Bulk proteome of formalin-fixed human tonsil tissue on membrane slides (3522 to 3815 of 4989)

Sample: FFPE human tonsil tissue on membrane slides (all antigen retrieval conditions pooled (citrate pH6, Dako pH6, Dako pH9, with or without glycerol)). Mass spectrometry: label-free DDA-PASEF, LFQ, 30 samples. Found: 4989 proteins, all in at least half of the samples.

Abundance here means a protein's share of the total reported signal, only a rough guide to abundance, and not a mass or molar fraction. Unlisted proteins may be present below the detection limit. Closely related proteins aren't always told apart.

rank	symbol	protein id	description	abundance (ppm)
3522	NAA25	Q14CX7	N-alpha-acetyltransferase 25, NatB auxiliary subunit	35
3523	PAPOLA	P51003	Poly(A) polymerase alpha	35
3524	TRIP6	Q15654	Thyroid receptor-interacting protein 6	35
3525	RPS19BP1	Q86WX3	Active regulator of SIRT1	35
3526	SIRPA/SIRPB1	P78324	Tyrosine-protein phosphatase non-receptor type substrate 1	35
3527	HPF1	Q9NWY4	Histone PARylation factor 1	35
3528	RAPH1	Q70E73	Ras-associated and pleckstrin homology domains-containing protein 1	35
3529	NRAS	P01111	GTPase NRas	35
3530	WDR3	Q9UNX4	WD repeat-containing protein 3	35
3531	MEAK7	Q6P9B6	MTOR-associated protein MEAK7	35
3532	UBR1	Q8IWV7	E3 ubiquitin-protein ligase UBR1	35
3533	PDCD11	Q14690	Protein RRP5 homolog	34
3534	TMPRSS11B	Q86T26	Transmembrane protease serine 11B	34
3535	TBC1D13	Q9NVG8	TBC1 domain family member 13	34
3536	DIMT1	Q9UNQ2	Dimethyladenosine transferase	34
3537	ALPL	P05186	Alkaline phosphatase, tissue-nonspecific isozyme	34
3538	NECTIN2	Q92692	Nectin-2	34
3539	YJU2	Q9BW85	Splicing factor YJU2	34
3540	RRAGC/RRAGD	Q9HB90	Ras-related GTP-binding protein C	34
3541	ORM2	P19652	Alpha-1-acid glycoprotein 2	34
3542	HRG	P04196	Histidine-rich glycoprotein	34
3543	CD3E	P07766	T-cell surface glycoprotein CD3 epsilon chain	34
3544	PTTG1IP	P53801	Pituitary tumor-transforming gene 1 protein-interacting protein	34
3545	SRA1	Q9HD15	Steroid receptor RNA activator 1	34
3546	MTOR	P42345	Serine/threonine-protein kinase mTOR	34
3547	CEP250	Q9BV73	Centrosome-associated protein CEP250	34
3548	TMEM209	Q96SK2	Transmembrane protein 209	34
3549	EIF4EBP1	Q13541	Eukaryotic translation initiation factor 4E-binding protein 1	34
3550	SUN1	O94901	SUN domain-containing protein 1	34
3551	ADARB1	P78563	Double-stranded RNA-specific editase 1	34
3552	CDC16	Q13042	Cell division cycle protein 16 homolog	34
3553	GZMK	P49863	Granzyme K	34
3554	CACNA2D1	P54289	Voltage-dependent calcium channel subunit alpha-2/delta-1	34
3555	LAGE3	Q14657	EKC/KEOPS complex subunit LAGE3	34
3556	TUBGCP3	Q96CW5	Gamma-tubulin complex component 3	34
3557	CERS2	Q96G23	Ceramide synthase 2	34
3558	RFC4	P35249	Replication factor C subunit 4	34
3559	SAMSN1	Q9NSI8	SAM domain-containing protein SAMSN-1	34
3560	MRPL47	Q9HD33	Large ribosomal subunit protein uL29m	34
3561	TRIOBP	Q9H2D6	TRIO and F-actin-binding protein	34
3562	RPS6KB1	P23443	Ribosomal protein S6 kinase beta-1	34
3563	DGKZ	Q13574	Diacylglycerol kinase zeta	34
3564	IRF4	Q15306	Interferon regulatory factor 4	34
3565	PSEN1	P49768	Presenilin-1	34
3566	OGA	O60502	Protein O-GlcNAcase	34
3567	INPP5K	Q9BT40	Inositol polyphosphate 5-phosphatase K	34
3568	CYLD	Q9NQC7	Ubiquitin carboxyl-terminal hydrolase CYLD	34
3569	ABHD12	Q8N2K0	Lysophosphatidylserine lipase ABHD12	34
3570	MRPS7	Q9Y2R9	Small ribosomal subunit protein uS7m	34
3571	KDM1A	O60341	Lysine-specific histone demethylase 1A	34
3572	MEMO1	Q9Y316	Protein MEMO1	34
3573	TACC3	Q9Y6A5	Transforming acidic coiled-coil-containing protein 3	34
3574	TMEM126A	Q9H061	Transmembrane protein 126A	34
3575	POLDIP2	Q9Y2S7	Polymerase delta-interacting protein 2	34
3576	PDPK1/PDPK2P	O15530	3-phosphoinositide-dependent protein kinase 1	34
3577	REL	Q04864	Proto-oncogene c-Rel	34
3578	USP24	Q9UPU5	Ubiquitin carboxyl-terminal hydrolase 24	34
3579	STXBP5	Q5T5C0	Syntaxin-binding protein 5	34
3580	RASA1	P20936	Ras GTPase-activating protein 1	33
3581	IRF2BPL	Q9H1B7	Probable E3 ubiquitin-protein ligase IRF2BPL	33
3582	ITGA1	P56199	Integrin alpha-1	33
3583	TBCE	Q15813	Tubulin-specific chaperone E	33
3584	PHACTR2	O75167	Phosphatase and actin regulator 2	33
3585	FAM114A1	Q8IWE2	Protein NOXP20	33
3586	IGSF8	Q969P0	Immunoglobulin superfamily member 8	33
3587	TSR1	Q2NL82	Pre-rRNA-processing protein TSR1 homolog	33
3588	COMMD4	Q9H0A8	COMM domain-containing protein 4	33
3589	CYB5R2	Q6BCY4	NADH-cytochrome b5 reductase 2	33
3590	FAS	P25445	Tumor necrosis factor receptor superfamily member 6	33
3591	XRCC4	Q13426	DNA repair protein XRCC4	33
3592	ADI1	Q9BV57	Acireductone dioxygenase	33
3593	MEF2C/MEF2A	Q06413	Myocyte-specific enhancer factor 2C	33
3594	MRPS10	P82664	Small ribosomal subunit protein uS10m	33
3595	TRAPPC9	Q96Q05	Trafficking protein particle complex subunit 9	33
3596	EXOC3L4	Q17RC7	Exocyst complex component 3-like protein 4	33
3597	PPP4C	P60510	Serine/threonine-protein phosphatase 4 catalytic subunit	33
3598	ILKAP	Q9H0C8	Integrin-linked kinase-associated serine/threonine phosphatase 2C	33
3599	APOBEC3A	P31941	DNA dC->dU-editing enzyme APOBEC-3A	33
3600	COQ5	Q5HYK3	2-methoxy-6-polyprenyl-1,4-benzoquinol methylase, mitochondrial	33
3601	CMPK2	Q5EBM0	UMP-CMP kinase 2, mitochondrial	33
3602	ARRB2	P32121	Beta-arrestin-2	33
3603	PTER	Q96BW5	N-acetyltaurine hydrolase	33
3604	CNOT6L/CNOT6	Q96LI5	CCR4-NOT transcription complex subunit 6-like	33
3605	LARP4B	Q92615	La-related protein 4B	33
3606	CARS2	Q9HA77	Probable cysteine--tRNA ligase, mitochondrial	33
3607	PNPO	Q9NVS9	Pyridoxine-5'-phosphate oxidase	33
3608	EMG1	Q92979	Ribosomal RNA small subunit methyltransferase NEP1	33
3609	IRGQ	Q8WZA9	Immunity-related GTPase family Q protein	33
3610	NGLY1	Q96IV0	Peptide-N(4)-(N-acetyl-beta-glucosaminyl)asparagine amidase	33
3611	MAN2A1	Q16706	Alpha-mannosidase 2	33
3612	RFT1	Q96AA3	Man(5)GlcNAc(2)-PP-dolichol translocation protein RFT1	33
3613	SERPIND1	P05546	Heparin cofactor 2	33
3614	RPIA	P49247	Ribose-5-phosphate isomerase	33
3615	RIPK3	Q9Y572	Receptor-interacting serine/threonine-protein kinase 3	33
3616	NCBP2	P52298	Nuclear cap-binding protein subunit 2	33
3617	FAM50A/FAM50B	Q14320	Protein FAM50A	33
3618	AKAP17A	Q02040	A-kinase anchor protein 17A	33
3619	AARS2	Q5JTZ9	Alanine--tRNA ligase, mitochondrial	33
3620	ELP3	Q9H9T3	Elongator complex protein 3	33
3621	HNMT	P50135	Histamine N-methyltransferase	33
3622	GID8	Q9NWU2	Glucose-induced degradation protein 8 homolog	33
3623	APOD	P05090	Apolipoprotein D	33
3624	SLC27A4	Q6P1M0	Long-chain fatty acid transport protein 4	33
3625	MTMR14	Q8NCE2	Phosphatidylinositol-3,5-bisphosphate 3-phosphatase MTMR14	33
3626	GABARAPL2	P60520	Gamma-aminobutyric acid receptor-associated protein-like 2	33
3627	S100A3	P33764	Protein S100-A3	33
3628	PCID2	Q5JVF3	PCI domain-containing protein 2	33
3629	NSA2	O95478	Ribosome biogenesis protein NSA2 homolog	33
3630	ABHD16A	O95870	Phosphatidylserine lipase ABHD16A	33
3631	COPS6	Q7L5N1	COP9 signalosome complex subunit 6	33
3632	SAP30BP	Q9UHR5	SAP30-binding protein	32
3633	CFL2	Q9Y281	Cofilin-2	32
3634	POLB	P06746	DNA polymerase beta	32
3635	TFEB	P19484	Transcription factor EB	32
3636	AQR	O60306	RNA helicase aquarius	32
3637	HSPA13	P48723	Heat shock 70 kDa protein 13	32
3638	SCRIB	Q14160	Protein scribble homolog	32
3639	MGST3	O14880	Glutathione S-transferase 3, mitochondrial	32
3640	RBM33	Q96EV2	RNA-binding protein 33	32
3641	MRPL39	Q9NYK5	Large ribosomal subunit protein mL39	32
3642	GBP4	Q96PP9	Guanylate-binding protein 4	32
3643	TOP3B/TOP3A	O95985	DNA topoisomerase 3-beta-1	32
3644	DENND10/DENND10P1	Q8TCE6	DENN domain-containing protein 10	32
3645	AKR1C2	P52895	Aldo-keto reductase family 1 member C2	32
3646	CSNK1D	P48730	Casein kinase I isoform delta	32
3647	BECN1	Q14457	Beclin-1	32
3648	CD6	P30203	T-cell differentiation antigen CD6	32
3649	LIN7C/LIN7A	Q9NUP9	Protein lin-7 homolog C	32
3650	FGD3	Q5JSP0	FYVE, RhoGEF and PH domain-containing protein 3	32
3651	WDR46	O15213	WD repeat-containing protein 46	32
3652	KAT7	O95251	Histone acetyltransferase KAT7	32
3653	CASP4	P49662	Caspase-4	32
3654	MZT2A/MZT2B	Q6P582	Mitotic-spindle organizing protein 2A	32
3655	INPP5B	P32019	Type II inositol 1,4,5-trisphosphate 5-phosphatase	32
3656	HK2	P52789	Hexokinase-2	32
3657	PPP2R5E	Q16537	Serine/threonine-protein phosphatase 2A 56 kDa regulatory subunit epsilon isoform	32
3658	DNAJB2	P25686	DnaJ homolog subfamily B member 2	32
3659	PYGL	P06737	Glycogen phosphorylase, liver form	32
3660	CUL1	Q13616	Cullin-1	32
3661	SEPTIN5	Q99719	Septin-5	32
3662	DDX56	Q9NY93	Probable ATP-dependent RNA helicase DDX56	32
3663	LGMN	Q99538	Legumain	32
3664	GTF3C4	Q9UKN8	General transcription factor 3C polypeptide 4	32
3665	LY9	Q9HBG7	T-lymphocyte surface antigen Ly-9	32
3666	DOCK9	Q9BZ29	Dedicator of cytokinesis protein 9	32
3667	CD27	P26842	CD27 antigen	32
3668	RBM6	P78332	RNA-binding protein 6	32
3669	CYP20A1	Q6UW02	Cytochrome P450 20A1	32
3670	RTF1	Q92541	RNA polymerase-associated protein RTF1 homolog	32
3671	EXOC6	Q8TAG9	Exocyst complex component 6	32
3672	EXOC7	Q9UPT5	Exocyst complex component 7	32
3673	PARP12	Q9H0J9	Protein mono-ADP-ribosyltransferase PARP12	32
3674	PRPF39	Q86UA1	Pre-mRNA-processing factor 39	32
3675	XIAP	P98170	E3 ubiquitin-protein ligase XIAP	32
3676	PLEKHF1	Q96S99	Pleckstrin homology domain-containing family F member 1	32
3677	PDXP	Q96GD0	Chronophin	32
3678	SLC4A3	P48751	Anion exchange protein 3	32
3679	ITGB7	P26010	Integrin beta-7	32
3680	RPRD2	Q5VT52	Regulation of nuclear pre-mRNA domain-containing protein 2	32
3681	USP16	Q9Y5T5	Ubiquitin carboxyl-terminal hydrolase 16	32
3682	CAMK2G	Q13555	Calcium/calmodulin-dependent protein kinase type II subunit gamma	32
3683	NCAPD2	Q15021	Condensin complex subunit 1	32
3684	POM121C	A8CG34	Nuclear envelope pore membrane protein POM 121C	32
3685	ASCC3	Q8N3C0	Activating signal cointegrator 1 complex subunit 3	32
3686	RAB9A	P51151	Ras-related protein Rab-9A	32
3687	MRPL24	Q96A35	Large ribosomal subunit protein uL24m	31
3688	ADRM1	Q16186	Proteasomal ubiquitin receptor ADRM1	31
3689	ALKBH5	Q6P6C2	RNA demethylase ALKBH5	31
3690	CCNY	Q8ND76	Cyclin-Y	31
3691	DBT	P11182	Lipoamide acyltransferase component of branched-chain alpha-keto acid dehydrogenase complex, mitochondrial	31
3692	RENBP	P51606	N-acylglucosamine 2-epimerase	31
3693	PTGS1	P23219	Prostaglandin G/H synthase 1	31
3694	CCDC90B	Q9GZT6	Coiled-coil domain-containing protein 90B, mitochondrial	31
3695	APOOL	Q6UXV4	MICOS complex subunit MIC27	31
3696	HCCS	P53701	Holocytochrome c-type synthase	31
3697	PELO	Q9BRX2	Protein pelota homolog	31
3698	CA5B	Q9Y2D0	Carbonic anhydrase 5B, mitochondrial	31
3699	MLH1	P40692	DNA mismatch repair protein Mlh1	31
3700	COQ8A	Q8NI60	Atypical kinase COQ8A, mitochondrial	31
3701	MMRN2	Q9H8L6	Multimerin-2	31
3702	INTS14	Q96SY0	Integrator complex subunit 14	31
3703	KIAA2013	Q8IYS2	Uncharacterized protein KIAA2013	31
3704	ASPSCR1	Q9BZE9	Tether containing UBX domain for GLUT4	31
3705	NEBL	O76041	Nebulette	31
3706	PRKAG1	P54619	5'-AMP-activated protein kinase subunit gamma-1	31
3707	PCCB	P05166	Propionyl-CoA carboxylase beta chain, mitochondrial	31
3708	TXNDC9	O14530	Thioredoxin domain-containing protein 9	31
3709	IGLV3-9	A0A075B6K5	Immunoglobulin lambda variable 3-9	31
3710	RNF126	Q9BV68	E3 ubiquitin-protein ligase RNF126	31
3711	PI4KA	P42356	Phosphatidylinositol 4-kinase alpha	31
3712	PFKFB2	O60825	6-phosphofructo-2-kinase/fructose-2,6-bisphosphatase 2	31
3713	ERGIC3	Q9Y282	Endoplasmic reticulum-Golgi intermediate compartment protein 3	31
3714	TRABD	Q9H4I3	TraB domain-containing protein	31
3715	TOP2A	P11388	DNA topoisomerase 2-alpha	31
3716	COG7	P83436	Conserved oligomeric Golgi complex subunit 7	31
3717	CNPY3	Q9BT09	Protein canopy homolog 3	31
3718	TOM1L2	Q6ZVM7	TOM1-like protein 2	31
3719	MRPS28	Q9Y2Q9	Small ribosomal subunit protein bS1m	31
3720	CBLL1	Q75N03	E3 ubiquitin-protein ligase Hakai	31
3721	CENPC	Q03188	Centromere protein C	31
3722	SP3	Q02447	Transcription factor Sp3	31
3723	XPOT	O43592	Exportin-T	31
3724	PIK3R4	Q99570	Phosphoinositide 3-kinase regulatory subunit 4	31
3725	MICALL1	Q8N3F8	MICAL-like protein 1	31
3726	ROBO1	Q9Y6N7	Roundabout homolog 1	31
3727	MXRA7	P84157	Matrix-remodeling-associated protein 7	31
3728	STAP1	Q9ULZ2	Signal-transducing adaptor protein 1	31
3729	PSMG3	Q9BT73	Proteasome assembly chaperone 3	31
3730	COG4	Q9H9E3	Conserved oligomeric Golgi complex subunit 4	31
3731	WDR12	Q9GZL7	Ribosome biogenesis protein WDR12	31
3732	GNAI1	P63096	Guanine nucleotide-binding protein G(i) subunit alpha-1	31
3733	C8G	P07360	Complement component C8 gamma chain	31
3734	VPS36	Q86VN1	Vacuolar protein-sorting-associated protein 36	31
3735	NOC2L	Q9Y3T9	Nucleolar complex protein 2 homolog	31
3736	NCBP3	Q53F19	Nuclear cap-binding protein subunit 3	31
3737	HERPUD1	Q15011	Homocysteine-responsive endoplasmic reticulum-resident ubiquitin-like domain member 1 protein	31
3738	SYNM	O15061	Synemin	31
3739	MIOS	Q9NXC5	GATOR2 complex protein MIOS	31
3740	CRELD2	Q6UXH1	Protein disulfide isomerase CRELD2	31
3741	UBE2O	Q9C0C9	(E3-independent) E2 ubiquitin-conjugating enzyme	31
3742	MTHFD2	P13995	Bifunctional methylenetetrahydrofolate dehydrogenase/cyclohydrolase, mitochondrial	31
3743	FBN2	P35556	Fibrillin-2	31
3744	POGLUT1	Q8NBL1	Protein O-glucosyltransferase 1	31
3745	STX8	Q9UNK0	Syntaxin-8	31
3746	UFC1	Q9Y3C8	Ubiquitin-fold modifier-conjugating enzyme 1	31
3747	PAPSS2	O95340	Bifunctional 3'-phosphoadenosine 5'-phosphosulfate synthase 2	30
3748	RSRC2	Q7L4I2	Arginine/serine-rich coiled-coil protein 2	30
3749	TAB1	Q15750	TGF-beta-activated kinase 1 and MAP3K7-binding protein 1	30
3750	ACTR10	Q9NZ32	Actin-related protein 10	30
3751	ABHD11	Q8NFV4	sn-1-specific diacylglycerol lipase ABHD11	30
3752	CCDC88A	Q3V6T2	Girdin	30
3753	PAAF1	Q9BRP4	Proteasomal ATPase-associated factor 1	30
3754	VPS39	Q96JC1	Vam6/Vps39-like protein	30
3755	CLYBL	Q8N0X4	Citramalyl-CoA lyase, mitochondrial	30
3756	CCDC93	Q567U6	Coiled-coil domain-containing protein 93	30
3757	PTDSS1	P48651	Phosphatidylserine synthase 1	30
3758	KCMF1	Q9P0J7	E3 ubiquitin-protein ligase KCMF1	30
3759	SLAIN2	Q9P270	SLAIN motif-containing protein 2	30
3760	PRPF38B	Q5VTL8	Pre-mRNA-splicing factor 38B	30
3761	KANK2	Q63ZY3	KN motif and ankyrin repeat domain-containing protein 2	30
3762	FDXR	P22570	NADPH:adrenodoxin oxidoreductase, mitochondrial	30
3763	STAM2	O75886	Signal transducing adapter molecule 2	30
3764	DNAJC2	Q99543	DnaJ homolog subfamily C member 2	30
3765	FXR2	P51116	RNA-binding protein FXR2	30
3766	GYPC/CNTNAP2	P04921	Glycophorin-C	30
3767	BPGM	P07738	Bisphosphoglycerate mutase	30
3768	GGH	Q92820	Gamma-glutamyl hydrolase	30
3769	SLU7	O95391	Pre-mRNA-splicing factor SLU7	30
3770	RELCH	Q9P260	RAB11-binding protein RELCH	30
3771	SGSH	P51688	N-sulphoglucosamine sulphohydrolase	30
3772	TMEM30A	Q9NV96	Cell cycle control protein 50A	30
3773	NADSYN1	Q6IA69	Glutamine-dependent NAD(+) synthetase	30
3774	PIK3R2	O00459	Phosphatidylinositol 3-kinase regulatory subunit beta	30
3775	ADAM17	P78536	Disintegrin and metalloproteinase domain-containing protein 17	30
3776	NCAPH	Q15003	Condensin complex subunit 2	30
3777	LRRC57	Q8N9N7	Leucine-rich repeat-containing protein 57	30
3778	UTP14A	Q9BVJ6	U3 small nucleolar RNA-associated protein 14 homolog A	30
3779	INTS13	Q9NVM9	Integrator complex subunit 13	30
3780	EXOG	Q9Y2C4	Nuclease EXOG, mitochondrial	30
3781	EMC4	Q5J8M3	ER membrane protein complex subunit 4	30
3782	CLPX	O76031	ATP-dependent clpX-like chaperone, mitochondrial	30
3783	CD163L1	Q9NR16	Scavenger receptor cysteine-rich type 1 protein M160	30
3784	DNAJC3	Q13217	DnaJ homolog subfamily C member 3	30
3785	ST14	Q9Y5Y6	Suppressor of tumorigenicity 14 protein	30
3786	UBAP2	Q5T6F2	Ubiquitin-associated protein 2	30
3787	NCOA3	Q9Y6Q9	Nuclear receptor coactivator 3	30
3788	CDH3	P22223	Cadherin-3	30
3789	DHX8	Q14562	ATP-dependent RNA helicase DHX8	30
3790	HNRNPLL	Q8WVV9	Heterogeneous nuclear ribonucleoprotein L-like	30
3791	SUGP1	Q8IWZ8	SURP and G-patch domain-containing protein 1	30
3792	PSMG1	O95456	Proteasome assembly chaperone 1	30
3793	ACYP1	P07311	Acylphosphatase-1	30
3794	SEC24B	O95487	Protein transport protein Sec24B	30
3795	PPP3CB	P16298	Serine/threonine-protein phosphatase 2B catalytic subunit beta isoform	30
3796	RBP1	P09455	Retinol-binding protein 1	30
3797	ASNS	P08243	Asparagine synthetase [glutamine-hydrolyzing]	30
3798	DCP1A	Q9NPI6	mRNA-decapping enzyme 1A	30
3799	IPO8	O15397	Importin-8	30
3800	UBE2H	P62256	Ubiquitin-conjugating enzyme E2 H	30
3801	SPTB	P11277	Spectrin beta chain, erythrocytic	30
3802	FMR1	Q06787	Fragile X messenger ribonucleoprotein 1	30
3803	PDE6D	O43924	Retinal rod rhodopsin-sensitive cGMP 3',5'-cyclic phosphodiesterase subunit delta	30
3804	MTMR6	Q9Y217	Phosphatidylinositol-3,5-bisphosphate 3-phosphatase MTMR6	30
3805	TLE5	Q08117	TLE family member 5	29
3806	NFATC1	O95644	Nuclear factor of activated T-cells, cytoplasmic 1	29
3807	CERT1	Q9Y5P4	Ceramide transfer protein	29
3808	RTN1	Q16799	Reticulon-1	29
3809	PARP4	Q9UKK3	Protein mono-ADP-ribosyltransferase PARP4	29
3810	RB1	P06400	Retinoblastoma-associated protein	29
3811	PPAT	Q06203	Amidophosphoribosyltransferase	29
3812	FPGS	Q05932	Folylpolyglutamate synthase, mitochondrial	29
3813	EYA3	Q99504	Protein phosphatase EYA3	29
3814	LUZP1	Q86V48	Leucine zipper protein 1	29
3815	SNX8	Q9Y5X2	Sorting nexin-8	29